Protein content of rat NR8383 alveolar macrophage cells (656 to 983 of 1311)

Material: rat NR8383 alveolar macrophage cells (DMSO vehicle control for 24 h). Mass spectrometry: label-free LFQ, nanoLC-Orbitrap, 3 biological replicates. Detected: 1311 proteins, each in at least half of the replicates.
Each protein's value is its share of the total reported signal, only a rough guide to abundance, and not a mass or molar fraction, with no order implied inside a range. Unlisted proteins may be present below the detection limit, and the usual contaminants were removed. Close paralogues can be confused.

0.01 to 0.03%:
gene,accession
Abcf1,Q6MG08
Abhd16a,Q6MG55
Abi1,Q9QZM5
Acadm,P08503
Acsf2,Q499N5
Acsl5,O88813
Actr1a,P85515
Adam17,Q9Z1K9
Adrm1,Q9JMB5
Agps,Q9EQR2
Agt,P01015
Ahcyl1,B5DFN2
Aifm1,Q9JM53
Aimp2,Q32PX2
Akap13,F1M3G7
Ap1b1,P52303
Ap3m1,P53676
Apex1,P43138
Araf,P14056
Arcn1,Q66H80
Arfgef1,D4A631
Arfgef2,Q7TSU1
Arhgap17,Q99N37
Arl1,P61212
Atp1b3,Q63377
Atp2b1,P11505
Atp5pd,P31399
Atp5pf,P21571
Atp6ap1,O54715
B0BNC9,B0BNC9
B2m,P07151
Bckdha,P11960
Calu,O35783
Camk1,Q63450
Camk2d,P15791
Caprin1,Q5M9G3
Card9,Q9EPY0
Cast,P27321
Ccdc47,Q5U2X6
Cdc37,Q63692
Cdc5l,O08837
Celf2,Q792H5
Chchd6,D4A7N1
Cisd1,B0K020
Clcn7,P51799
Cops4,Q68FS2
Coro1a,Q91ZN1
Cpox,Q3B7D0
Crk,Q63768
Csnk2a1,P19139
Cyb5r3,P20070
Dbi,P11030
Dcxr,Q920P0
Ddt,P80254
Ddx1,Q641Y8
Ddx46,Q62780
Degs1,Q5XIF5
Dlg1,Q62696
Ech1,Q62651
Echs1,P14604
Eci1,P23965
Eif2ak2,Q63184
Eif2b5,Q64350
Eif3e,Q641X8
Eif3g,Q5RK09
Eif4a3,Q3B8Q2
Exoc3,Q62825
Exoc8,O54924
Ezr,P31977
Faf2,Q5BK32
Fam162a,Q4QQV3
Fbxl15,D4ABB4
Flot1,Q9Z1E1
Gak,P97874
Galm,Q66HG4
Gclc,P19468
Gdf15,Q9Z0J6
Gfm1,Q07803
Gipc1,Q9Z254
Glmp,Q68FV6
Glo1,Q6P7Q4
Gmfb,Q63228
Gmppa,Q5XIC1
Gmps,Q4V7C6
Gnb1,P54311
H1-5,D3ZBN0
Hadh,Q9WVK7
Hexb,Q6AXR4
Hibadh,P29266
Hint3,Q8K3P7
Hsd17b12,Q6P7R8
Hyou1,Q63617
Il1rn,P25086
Irgm,Q6AYC2
Itgb1,P49134
Ldhb,P42123
Letm1,Q5XIN6
Lmnb1,P70615
Man2a1,P28494
Man2c1,P21139
Manba,Q4FZV0
Map2k1,Q01986
Mapk1,P63086
Mapk14,P70618
Marcks,P30009
Me1,P13697
Memo1,Q4QQR9
Mob1a,Q3T1J9
Mtdh,Q9Z1W6
Myh10,Q9JLT0
Naaa,Q5KTC7
Napa,P54921
Ncstn,Q8CGU6
Ndufa9,Q5BK63
Ndufs1,Q66HF1
Ndufv2,P19234
Nit1,Q7TQ94
Nit2,Q497B0
Npm1,P13084
Nrdc,P47245
Nsdhl,Q5PPL3
Nt5e,P21588
Nudc,Q63525
Nudt21,Q4KM65
Oas3,Q5MYT7
Ogt,P56558
Opa1,Q2TA68
Oxct1,B2GV06
Park7,O88767
Pcna,P04961
Pdk1,Q63065
Pdxk,O35331
Picalm,O55012
Pip4k2a,Q9R0I8
Pkn1,Q63433
Plcb2,O89040
Plcb3,Q99JE6
Plek,Q4KM33
Pmpca,P20069
Pon2,Q6AXM8
Ppp2r1b,Q4QQT4
Ppp2r2a,P36876
Ppp3ca,P63329
Prkaa1,P54645
Prkacb,P68182
Prmt1,Q63009
Psmd9,Q9WTV5
Ptbp1,Q00438
Ptpn1,P20417
Ptpn7,P49445
Ptpre,B2GV87
Pura,P86252
Pycr2,Q6AY23
Rab18,Q5EB77
Rab1A,Q6NYB7
Rab21,Q6AXT5
Rab3gap2,Q5U1Z0
Rabif,Q08326
Rap1b,Q62636
Rbm47,Q66H68
Ripk3,Q9Z2P5
Rnf181,Q6AXU4
Rpl10,Q6PDV7
Rpl14,Q63507
Rpl15,P61314
Rpl17,P24049
Rplp1,P19944
Rps21,P05765
Rras,D3Z8L7
RT1-Aw2,P15978
Rtcb,Q6AYT3
Sccpdh,Q6AY30
Scfd1,Q62991
Sdhb,P21913
Septin7,Q9WVC0
Septin8,B0BNF1
Serbp1,Q6AXS5
Sirt2,Q5RJQ4
Skp1,Q6PEC4
Slc2a1,P11167
Smarca4,Q8K1P7
Snapin,P60192
Snx3,Q5U211
Sqstm1,O08623
Stat5b,P52632
Stx8,Q9Z2Q7
Sub1,Q63396
Sugt1,B0BN85
Syk,Q64725
Synj1,Q62910
Taok3,Q53UA7
Tecr,Q64232
Timm13,P62076
Timm8a,Q9WVA1
Tm9sf2,Q66HG5
Tmed7,D3ZTX0
Tmed9,Q5I0E7
Tmem33,Q9Z142
Tollip,A2RUW1
Tomm22,Q75Q41
Tubb3,Q4QRB4
Txnl1,Q920J4
Uba5,Q5M7A4
Ube4a,Q6P7A2
Ubxn1,Q499N6
Ufl1,B2GV24
Ugt1a6,P08430
Uqcrfs1,P20788
Urod,P32362
Usp15,Q9R085
Vac14,Q80W92
Vapa,Q9Z270
Vps28,B5DEN9
Vps35l,Q5XI83
Vps4a,Q793F9
Vti1b,P58200
Washc2,Q80X08
Wdr81,D4A929
Wdr91,B2RYI0
Yif1b,Q6PEC3
Ywhaq,P68255

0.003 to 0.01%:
gene,protein_id
Abhd5,Q6QA69
Acy1a,Q6AYS7
Acy3,Q5M876
Adh5,P12711
Adprh,Q02589
Ampd2,Q02356
Arg1,P07824
Arhgef6,Q5XXR3
Aspa,Q9R1T5
Aup1,A1L134
Bst1,Q63072
Casp1,P43527
Cc2d1b,Q5FVK6
Cdk1,P39951
Chkb,O54783
Clic4,Q9Z0W7
Cnbp,P62634
Csnk1d,Q06486
Ctps2,Q5U2N0
Dcps,Q8K4F7
Ehd1,Q641Z6
Eif1a,Q6VV72
Eif5,Q07205
Eloc,P83941
Emc2,B0BNG0
Erc1,Q811U3
Esd,B0BNE5
Exoc2,O54921
Fen1,Q5XIP6
Flot2,Q9Z2S9
Fuca1,P17164
Fxr1,Q5XI81
Galk2,Q5XIG6
Gbp2,Q63663
Glul,P09606
Gnai3,P08753
Gnas,P63095
Golga4,Q5U4E6
Grb2,P62994
Hnrnpd,Q9JJ54
Ide,P35559
Itpr2,P29995
Lactb2,Q561R9
Lamtor1,Q6P791
Lbr,O08984
Lpcat2,P0C1Q3
Lypla1,P70470
Map1a,P34926
Mccc1,Q5I0C3
Mmp12,Q63341
Mrpl38,Q5PQN9
Mvd,Q62967
Ncln,Q5XIA1
Nop58,Q9QZ86
Nos2,Q06518
Nqo1,P05982
Nr3c1,P06536
Nup93,Q66HC5
Ociad1,Q5XIG4
Parp1,P27008
Pccb,P07633
Pcmt1,P22062
Pde12,Q6AXQ5
Pecr,Q9WVK3
Pelp1,Q56B11
Pla2g4a,P50393
Plod3,Q5U367
Pmpcb,Q03346
Ppp4r1,Q8VI02
Prkar2b,P12369
Prps1/Prps2,P60892
Psma2,P17220
Ptk2b,P70600
Q5U2Q3,Q5U2Q3
Rpl21,P20280
Rraga/RragB,Q63486
Sae1,Q6AXQ0
Sarnp,Q498U4
Sdcbp,Q9JI92
Sh3bp1,D3ZFJ3
Sh3glb1,Q6AYE2
Slc12a9,Q66HR0
Slc25a20,P97521
Slc27a1,P97849
Slc4a2,P23347
Snap23,O70377
Snx27,Q8K4V4
Soat1,O70536
Srsf2,Q6PDU1
Stambp,Q8R424
Stx5,Q08851
Supv3l1,Q5EBA1
Tkfc,Q4KLZ6
Tm9sf4,Q4KLL4
Tmem109,Q6AYQ4
Tmem43,Q5XIP9
Tomm34,Q3KRD5
Tpd52l2,Q6PCT3
Trip12,F1LP64
Tsnax,Q9JHB5
Ttc39b,D3ZC96
Usp4,B2GUZ1
Vdac3,Q9R1Z0
Vmp1,Q91ZQ0
Vps45,O08700
Xpo1,Q80U96
Ykt6,Q5EGY4